== limd1a – LIM domains containing 1, Danio rerio [ENSDARP00000101263] ==

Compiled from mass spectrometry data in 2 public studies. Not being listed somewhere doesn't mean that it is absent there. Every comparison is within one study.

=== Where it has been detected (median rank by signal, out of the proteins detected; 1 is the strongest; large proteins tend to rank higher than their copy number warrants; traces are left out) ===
- ventricle [#1500 of 5000 (1 study)]
- atrium [#2200 of 5300 (1 study)]
- larval trunk [#3000 of 5700 (1 study)]